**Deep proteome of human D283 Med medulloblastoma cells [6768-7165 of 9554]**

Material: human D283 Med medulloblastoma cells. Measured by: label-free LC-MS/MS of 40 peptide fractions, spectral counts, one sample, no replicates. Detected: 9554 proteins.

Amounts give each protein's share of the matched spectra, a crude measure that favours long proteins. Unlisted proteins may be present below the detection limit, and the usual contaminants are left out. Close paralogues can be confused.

Gene name	Name	Share (ppm)
SOX9	Transcription factor SOX-9	26
CRYL1	Lambda-crystallin homolog	26
SPATA2	Spermatogenesis-associated protein 2	26
CCDC106	Coiled-coil domain-containing protein 106	26
THUMPD2	U6 snRNA (guanine-N(2))-methyltransferase THUMPD2	26
CCM2	Cerebral cavernous malformations 2 protein	26
OTULIN	Ubiquitin thioesterase otulin	26
SMAD2	Mothers against decapentaplegic homolog 2	26
HPCA	Neuron-specific calcium-binding protein hippocalcin	26
HSP90AA4P	Putative heat shock protein HSP 90-alpha A4	26
RRAS2	Ras-related protein R-Ras2	26
MED6	Mediator of RNA polymerase II transcription subunit 6	26
NPM3	Nucleoplasmin-3	26
NDUFA3	NADH dehydrogenase [ubiquinone] 1 alpha subcomplex subunit 3	26
CDKN2A	Cyclin-dependent kinase inhibitor 2A	26
RPGRIP1L	Protein fantom	26
GSTA4	Glutathione S-transferase A4	26
SNX14	Sorting nexin-14	26
FANCL	E3 ubiquitin-protein ligase FANCL	26
BACH2	Transcription regulator protein BACH2	26
FGGY	FGGY carbohydrate kinase domain-containing protein	26
TATDN2	3'-5' RNA nuclease TATDN2	26
NETO2	Neuropilin and tolloid-like protein 2	26
FBXW8	F-box/WD repeat-containing protein 8	26
GABRA6	Gamma-aminobutyric acid receptor subunit alpha-6	26
TBC1D8	TBC1 domain family member 8	26
ALDH1L1	Cytosolic 10-formyltetrahydrofolate dehydrogenase	26
HIVEP2	Transcription factor HIVEP2	26
ADCY7	Adenylate cyclase type 7	26
TNK2	Activated CDC42 kinase 1	26
ERCC6L2	DNA excision repair protein ERCC-6-like 2	26
ZNF544	Zinc finger protein 544	26
ATL1	Atlastin-1	26
SECISBP2L	Selenocysteine insertion sequence-binding protein 2-like	26
TOP1MT	DNA topoisomerase I, mitochondrial	26
WDR5B	WD repeat-containing protein 5B	26
ACP6	Lysophosphatidic acid phosphatase type 6	26
PLEKHA6	Pleckstrin homology domain-containing family A member 6	26
LRRFIP2	Leucine-rich repeat flightless-interacting protein 2	26
KLHL20	Kelch-like protein 20	26
CLDND1	Claudin domain-containing protein 1	26
CHCHD3	MICOS complex subunit MIC19	26
IFT46	Intraflagellar transport protein 46 homolog	26
ST6GALNAC5	Alpha-N-acetylgalactosaminide alpha-2,6-sialyltransferase 5	26
APOO	MICOS complex subunit MIC26	26
PRMT6	Protein arginine N-methyltransferase 6	26
RPE	Ribulose-phosphate 3-epimerase	26
NAT14	Probable N-acetyltransferase 14	26
JAGN1	Protein jagunal homolog 1	26
MRPL41	Large ribosomal subunit protein mL41	26
CFAP20	Cilia- and flagella-associated protein 20	26
COX19	Cytochrome c oxidase assembly protein COX19	26
NECTIN1	Nectin-1	26
EBP	3-beta-hydroxysteroid-Delta(8),Delta(7)-isomerase	26
SLBP	Histone RNA hairpin-binding protein	26
IDI1	Isopentenyl-diphosphate Delta-isomerase 1	26
MEMO1	Protein MEMO1	26
PDE8A	High affinity cAMP-specific and IBMX-insensitive 3',5'-cyclic phosphodiesterase 8A	26
LDB3	LIM domain-binding protein 3	26
E2F6	Transcription factor E2F6	26
MTRF1	Peptide chain release factor 1, mitochondrial	26
CLOCK	Circadian locomoter output cycles protein kaput	26
CAPN5	Calpain-5	26
CCN1	CCN family member 1	26
KIF3A	Kinesin-like protein KIF3A	26
NUDT16	U8 snoRNA-decapping enzyme	26
PDGFRB	Platelet-derived growth factor receptor beta	26
SH3PXD2A	SH3 and PX domain-containing protein 2A	26
EHD4	EH domain-containing protein 4	26
GOLT1B	Vesicle transport protein GOT1B	26
MEAF6	Chromatin modification-related protein MEAF6	26
SS18	Protein SSXT	26
KGD4	Alpha-ketoglutarate dehydrogenase component 4	26
COX6C	Cytochrome c oxidase subunit 6C	26
CPAP	Centrosomal P4.1-associated protein	26
USP21	Ubiquitin carboxyl-terminal hydrolase 21	26
HELB	DNA helicase B	26
LRP5	Low-density lipoprotein receptor-related protein 5	26
AFF2	AF4/FMR2 family member 2	26
NCOA4	Nuclear receptor coactivator 4	26
ZFP37	Zinc finger protein 37 homolog	26
CENPI	Centromere protein I	26
FAH	Fumarylacetoacetase	26
COL4A4	Collagen alpha-4(IV) chain	26
GFUS	GDP-L-fucose synthase	26
NR1D2	Nuclear receptor subfamily 1 group D member 2	26
ZNF585B	Zinc finger protein 585B	26
SV2B	Synaptic vesicle glycoprotein 2B	26
AOPEP	Aminopeptidase O	26
NTAN1	Protein N-terminal asparagine amidohydrolase	26
NAGPA	N-acetylglucosamine-1-phosphodiester alpha-N-acetylglucosaminidase	26
SEMA3C	Semaphorin-3C	26
MTG1	Mitochondrial ribosome-associated GTPase 1	26
TXNIP	Thioredoxin-interacting protein	26
SIRT7	NAD-dependent protein deacetylase sirtuin-7	26
INPP5E	Phosphatidylinositol polyphosphate 5-phosphatase type IV	26
SNX15	Sorting nexin-15	26
SUSD2	Sushi domain-containing protein 2	26
UFC1	Ubiquitin-fold modifier-conjugating enzyme 1	26
COLEC12	Collectin-12	26
COX11	Cytochrome c oxidase assembly protein COX11, mitochondrial	26
VKORC1L1	Vitamin K epoxide reductase complex subunit 1-like protein 1	26
HSF2	Heat shock factor protein 2	26
ZFP82	Zinc finger protein 82 homolog	26
ARPC1B	Actin-related protein 2/3 complex subunit 1B	26
UBE2L6	Ubiquitin/ISG15-conjugating enzyme E2 L6	26
TFE3	Transcription factor E3	26
IGFBP5	Insulin-like growth factor-binding protein 5	26
PGGT1B	Geranylgeranyl transferase type-1 subunit beta	26
SCRN1	Secernin-1	26
TNFAIP1	BTB/POZ domain-containing adapter for CUL3-mediated RhoA degradation protein 2	26
IL11RA	Interleukin-11 receptor subunit alpha	26
GUK1	Guanylate kinase	26
TEX30	Testis-expressed protein 30	26
CERS6	Ceramide synthase 6	26
RNF168	E3 ubiquitin-protein ligase RNF168	26
ZNF664	Zinc finger protein 664	26
MPHOSPH6	M-phase phosphoprotein 6	26
HMGXB4	HMG domain-containing protein 4	26
NUDT9	ADP-ribose pyrophosphatase, mitochondrial	26
BORCS6	BLOC-1-related complex subunit 6	26
ZNF669	Zinc finger protein 669	26
MUL1	Mitochondrial ubiquitin ligase activator of NFKB 1	26
GPR156	Probable G-protein coupled receptor 156	26
PORCN	Protein-serine O-palmitoleoyltransferase porcupine	26
ARL6	ADP-ribosylation factor-like protein 6	26
TMEM168	Transmembrane protein 168	24
PKNOX1	Homeobox protein PKNOX1	24
KLHL2	Kelch-like protein 2	24
GPBP1L1	Vasculin-like protein 1	24
ASNSD1	Asparagine synthetase domain-containing protein 1	24
ARL10	ADP-ribosylation factor-like protein 10	24
NELL1	Protein kinase C-binding protein NELL1	24
TXNDC15	Thioredoxin domain-containing protein 15	24
TEPSIN	AP-4 complex accessory subunit Tepsin	24
RPS6KC1	Ribosomal protein S6 kinase delta-1	24
STEEP1	STING ER exit protein	24
KIF1C	Kinesin-like protein KIF1C	24
TNFAIP8	Tumor necrosis factor alpha-induced protein 8	24
HMGN5	High mobility group nucleosome-binding domain-containing protein 5	24
RAB3D	Ras-related protein Rab-3D	24
TMEM120B	Transmembrane protein 120B	24
C11orf98	Uncharacterized protein C11orf98	24
NDUFS4	NADH dehydrogenase [ubiquinone] iron-sulfur protein 4, mitochondrial	24
ZNF3	Zinc finger protein 3	24
POLR3K	DNA-directed RNA polymerase III subunit RPC10	24
HSPB8	Heat shock protein beta-8	24
C12orf57	Protein C10	24
COX14	Cytochrome c oxidase assembly protein COX14	24
PTRHD1	Putative peptidyl-tRNA hydrolase PTRHD1	24
HABP2	Factor VII-activating protease	24
MZT1	Mitotic-spindle organizing protein 1	24
AAMDC	Mth938 domain-containing protein	24
SESTD1	SEC14 domain and spectrin repeat-containing protein 1	24
ITPR2	Inositol 1,4,5-trisphosphate-gated calcium channel ITPR2	24
SHB	SH2 domain-containing adapter protein B	24
PLEKHO1	Pleckstrin homology domain-containing family O member 1	24
METTL2B/METTL2A	tRNA N(3)-cytidine methyltransferase METTL2B	24
PIGW	Glucosaminyl-phosphatidylinositol-acyltransferase PIGW	24
TMEM219	Insulin-like growth factor-binding protein 3 receptor	24
SIAH1	E3 ubiquitin-protein ligase SIAH1	24
ZNF444	Zinc finger protein 444	24
ZNF567	Zinc finger protein 567	24
CARNMT1	Carnosine N-methyltransferase	24
PIP4P2	Type 2 phosphatidylinositol 4,5-bisphosphate 4-phosphatase	24
CCDC82	Coiled-coil domain-containing protein 82	24
ZNF513	Zinc finger protein 513	24
PIP4K2C	Phosphatidylinositol 5-phosphate 4-kinase type-2 gamma	24
KIAA0232	Uncharacterized protein KIAA0232	24
EVI5L	EVI5-like protein	24
DISP1	Protein dispatched homolog 1	24
ZNF319	Zinc finger protein 319	24
MGAT4B	Alpha-1,3-mannosyl-glycoprotein 4-beta-N-acetylglucosaminyltransferase B	24
C2CD2	C2 domain-containing protein 2	24
ZNF132	Zinc finger protein 132	24
NRIP1	Nuclear receptor-interacting protein 1	24
ZPR1	Zinc finger protein ZPR1	24
ZNF777	Zinc finger protein 777	24
SATB1	DNA-binding protein SATB1	24
TAFAZZIN	Tafazzin	24
R3HDM1	R3H domain-containing protein 1	24
RADIL	Ras-associating and dilute domain-containing protein	24
HNF4G	Hepatocyte nuclear factor 4-gamma	24
BAHD1	Bromo adjacent homology domain-containing 1 protein	24
RNF135	E3 ubiquitin-protein ligase RNF135	24
KLHL24	Kelch-like protein 24	24
RAB39B	Ras-related protein Rab-39B	24
APBB1	Amyloid beta precursor protein binding family B member 1	24
GRAMD4	GRAM domain-containing protein 4	24
PTCH1	Protein patched homolog 1	24
PXMP2	Peroxisomal membrane protein 2	24
SLX9	Ribosome biogenesis protein SLX9 homolog	24
POLR3H	DNA-directed RNA polymerase III subunit RPC8	24
IKBKG	NF-kappa-B essential modulator	24
ZNF709	Zinc finger protein 709	24
RNF13	E3 ubiquitin-protein ligase RNF13	24
RUNDC1	RUN domain-containing protein 1	24
MORC4	MORC family CW-type zinc finger protein 4	24
DFFB	DNA fragmentation factor subunit beta	24
BAG4	BAG family molecular chaperone regulator 4	24
ATXN1L	Ataxin-1-like	24
PNMA6A	Paraneoplastic antigen-like protein 6A	24
ZNF14	Zinc finger protein 14	24
ACVR2A	Activin receptor type-2A	24
ABCD1	ATP-binding cassette sub-family D member 1	24
MAGEA3	Melanoma-associated antigen 3	24
CTNNA2	Catenin alpha-2	24
KCTD9	BTB/POZ domain-containing protein KCTD9	24
RHOB	Rho-related GTP-binding protein RhoB	24
MRPS15	Small ribosomal subunit protein uS15m	24
SLC25A36	Solute carrier family 25 member 36	24
TMEM129	E3 ubiquitin-protein ligase TM129	24
MBTPS2	Membrane-bound transcription factor site-2 protease	24
BCL2L11	Bcl-2-like protein 11	24
SH3BGRL	Adapter SH3BGRL	24
CA2	Carbonic anhydrase 2	24
GXYLT1	Glucoside xylosyltransferase 1	24
RAB30	Ras-related protein Rab-30	24
RXRA	Retinoic acid receptor RXR-alpha	24
SLC25A14	Brain mitochondrial carrier protein 1	24
KRT8	Keratin, type II cytoskeletal 8	24
PIK3R1	Phosphatidylinositol 3-kinase regulatory subunit alpha	24
KCTD1	BTB/POZ domain-containing protein KCTD1	24
SLC22A23	Solute carrier family 22 member 23	24
KHDRBS2	KH domain-containing, RNA-binding, signal transduction-associated protein 2	24
KHDRBS3	KH domain-containing, RNA-binding, signal transduction-associated protein 3	24
STK17B	Serine/threonine-protein kinase 17B	24
GGT1	Glutathione hydrolase 1 proenzyme	24
XKR5	XK-related protein 5	24
TPRN	Taperin	24
ZBTB6	Zinc finger and BTB domain-containing protein 6	24
FBLN2	Fibulin-2	24
ERH	Enhancer of rudimentary homolog	24
CAPG	Macrophage-capping protein	24
PPP1R37	Protein phosphatase 1 regulatory subunit 37	24
EZH1	Histone-lysine N-methyltransferase EZH1	24
ZBTB43	Zinc finger and BTB domain-containing protein 43	24
OGG1	N-glycosylase/DNA lyase	24
SLC41A1	Solute carrier family 41 member 1	24
YY1AP1	YY1-associated protein 1	24
RPS4Y1	Small ribosomal subunit protein eS4, Y isoform 1	24
PIP4K2B	Phosphatidylinositol 5-phosphate 4-kinase type-2 beta	24
TK2	Thymidine kinase 2, mitochondrial	24
TGFB1	Transforming growth factor beta-1 proprotein	24
UBE3D	E3 ubiquitin-protein ligase E3D	24
PLA2G4C	Cytosolic phospholipase A2 gamma	24
DACH2	Dachshund homolog 2	24
MCEE	Methylmalonyl-CoA epimerase, mitochondrial	24
CHP1	Calcineurin B homologous protein 1	24
OSBPL2	Oxysterol-binding protein-related protein 2	24
MOB1A	MOB kinase activator 1A	24
REXO2	Oligoribonuclease, mitochondrial	24
CNOT8	CCR4-NOT transcription complex subunit 8	24
RNF34	E3 ubiquitin-protein ligase RNF34	24
CCDC59	Thyroid transcription factor 1-associated protein 26	24
USE1	Vesicle transport protein USE1	24
RAB20	Ras-related protein Rab-20	24
ZNF446	Zinc finger protein 446	24
SEMA4G	Semaphorin-4G	24
SDR39U1	Epimerase family protein SDR39U1	24
PABIR1	PPP2R1A-PPP2R2A-interacting phosphatase regulator 1	24
FAM222B	Protein FAM222B	24
FBXO45	F-box/SPRY domain-containing protein 1	24
TBPL1	TATA box-binding protein-like 1	24
UBTFL1	Upstream-binding factor 1-like protein 1	24
SLC19A1	Reduced folate transporter	24
GPC3	Glypican-3	24
SUOX	Sulfite oxidase, mitochondrial	24
AP1S2	AP-1 complex subunit sigma-2	24
SNX16	Sorting nexin-16	24
TMEM164	Transmembrane protein 164	24
ZFAND1	AN1-type zinc finger protein 1	24
TMEM53	Transmembrane protein 53	24
RGS9BP	Regulator of G-protein signaling 9-binding protein	24
MIER2	Mesoderm induction early response protein 2	24
METTL4	N(6)-adenine-specific methyltransferase METTL4	24
OGFOD1	Prolyl 3-hydroxylase OGFOD1	24
MINDY2	Ubiquitin carboxyl-terminal hydrolase MINDY-2	24
CCDC149	Coiled-coil domain-containing protein 149	24
TYW5	tRNA wybutosine-synthesizing protein 5	24
ZNF605	Zinc finger protein 605	24
COL25A1	Collagen alpha-1(XXV) chain	24
MBOAT2	Membrane-bound glycerophospholipid O-acyltransferase 2	24
CENATAC	Centrosomal AT-AC splicing factor	24
CDR2L	Cerebellar degeneration-related protein 2-like	24
PLPP6	Polyisoprenoid diphosphate/phosphate phosphohydrolase PLPP6	24
TMEM192	Transmembrane protein 192	24
SLC39A11	Zinc transporter ZIP11	24
TCAIM	T-cell activation inhibitor, mitochondrial	24
CHCHD2	Coiled-coil-helix-coiled-coil-helix domain-containing protein 2	24
LSM7	U6 snRNA-associated Sm-like protein LSm7	24
BIN3	Bridging integrator 3	24
GRPEL2	GrpE protein homolog 2, mitochondrial	24
GMIP	GEM-interacting protein	24
SLC30A7	Zinc transporter 7	24
HDDC2	5'-deoxynucleotidase HDDC2	24
BOLA3	BolA-like protein 3	24
YBEY	Endoribonuclease YbeY	24
F2R	Proteinase-activated receptor 1	24
PVR	Poliovirus receptor	24
DNAJB6	DnaJ homolog subfamily B member 6	24
PJA2	E3 ubiquitin-protein ligase Praja-2	24
UBE2C	Ubiquitin-conjugating enzyme E2 C	24
ATOX1	Copper transport protein ATOX1	24
SLC30A10	Calcium/manganese antiporter SLC30A10	24
PELI2	E3 ubiquitin-protein ligase pellino homolog 2	24
KLHL28	Kelch-like protein 28	24
RLIG1	RNA ligase 1	24
MYRIP	Rab effector MyRIP	24
DENND1A	DENN domain-containing protein 1A	24
ZNF296	Zinc finger protein 296	24
CENPN	Centromere protein N	24
FNBP1	Formin-binding protein 1	24
ITGA7	Integrin alpha-7	24
JMJD4	2-oxoglutarate and iron-dependent oxygenase JMJD4	24
PPCS	Phosphopantothenate--cysteine ligase	24
TOPORS	E3 ubiquitin-protein ligase Topors	24
NRBP2	Nuclear receptor-binding protein 2	24
EFHD2	EF-hand domain-containing protein D2	23
SDF4	45 kDa calcium-binding protein	23
OPTN	Optineurin	23
SOS2	Son of sevenless homolog 2	23
CCDC127	Coiled-coil domain-containing protein 127	23
GLRX2	Glutaredoxin-2, mitochondrial	23
KIAA1586	E3 SUMO-protein ligase KIAA1586	23
BRF2	Transcription factor IIIB 50 kDa subunit	23
INPP5A	Inositol polyphosphate-5-phosphatase A	23
AP1G2	AP-1 complex subunit gamma-like 2	23
FNIP1	Folliculin-interacting protein 1	23
PPP1R26	Protein phosphatase 1 regulatory subunit 26	23
ANKRD54	Ankyrin repeat domain-containing protein 54	23
THNSL2	Threonine synthase-like 2	23
AEBP1	Adipocyte enhancer-binding protein 1	23
PHACTR4	Phosphatase and actin regulator 4	23
CPEB1	Cytoplasmic polyadenylation element-binding protein 1	23
FBXW7	F-box/WD repeat-containing protein 7	23
STN1	CST complex subunit STN1	23
P4HTM	Transmembrane prolyl 4-hydroxylase	23
ZDHHC8	Palmitoyltransferase ZDHHC8	23
MFHAS1	Malignant fibrous histiocytoma-amplified sequence 1	23
FBXL15	F-box/LRR-repeat protein 15	23
LRR1	Leucine-rich repeat protein 1	23
PPP2R5B	Serine/threonine-protein phosphatase 2A 56 kDa regulatory subunit beta isoform	23
MTHFR	Methylenetetrahydrofolate reductase (NADPH)	23
MCOLN3	Mucolipin-3	23
CADM4	Cell adhesion molecule 4	23
RNF149	E3 ubiquitin-protein ligase RNF149	23
HOXC8	Homeobox protein Hox-C8	23
SULF2	Extracellular sulfatase Sulf-2	23
IFI44	Interferon-induced protein 44	23
TJP3	Tight junction protein ZO-3	23
ZNF594	Zinc finger protein 594	23
SEC14L2	SEC14-like protein 2	23
TPST1	Protein-tyrosine sulfotransferase 1	23
AXIN1	Axin-1	23
KLHL5	Kelch-like protein 5	23
ZNF879	Zinc finger protein 879	23
ABTB3	Ankyrin repeat- and BTB/POZ domain-containing protein 3	23
CHMP7	Charged multivesicular body protein 7	23
CCDC15	Coiled-coil domain-containing protein 15	23
TRIM14	Tripartite motif-containing protein 14	23
NPTX1	Neuronal pentraxin-1	23
ITPRIPL2	Inositol 1,4,5-trisphosphate receptor-interacting protein-like 2	23
SLC35F5	Solute carrier family 35 member F5	23
KDM7A	Lysine-specific demethylase 7A	23
TEDC1	Tubulin epsilon and delta complex protein 1	23
NAA40	N-alpha-acetyltransferase 40	23
GLYCTK	Glycerate kinase	23
SIRT2	NAD-dependent protein deacetylase sirtuin-2	23
KLHL36	Kelch-like protein 36	23
CAMKK1	Calcium/calmodulin-dependent protein kinase kinase 1	23
CARMIL3	Capping protein, Arp2/3 and myosin-I linker protein 3	23
POC1B	POC1 centriolar protein homolog B	23
ZNF483	Zinc finger protein 483	23
HPS1	BLOC-3 complex member HPS1	23
WDR73	Integrator complex assembly factor WDR73	23
MMADHC	Cobalamin trafficking protein CblD	23
FANCF	Fanconi anemia group F protein	23
CCDC25	Coiled-coil domain-containing protein 25	23
TOR2A	Torsin-2A	23
ZNF829	Zinc finger protein 829	23
HSPB2	Heat shock protein beta-2	23
BECN1	Beclin-1	23
TOB2	Protein Tob2	23
SERINC3	Serine incorporator 3	23
SLC1A4	Neutral amino acid transporter A	23
TLCD1	TLC domain-containing protein 1	23
GEMIN6	Gem-associated protein 6	23
C6orf120	UPF0669 protein C6orf120	23
GNG4	Guanine nucleotide-binding protein G(I)/G(S)/G(O) subunit gamma-4	23
PSEN2	Presenilin-2	23
SS18L1	Calcium-responsive transactivator	23
RNASEH1	Ribonuclease H1	23
TSPAN6	Tetraspanin-6	23
TDRP	Testis development-related protein	23
NUDT7	Peroxisomal coenzyme A diphosphatase NUDT7	23
FOLR1	Folate receptor alpha	23
IFT27	Intraflagellar transport protein 27 homolog	23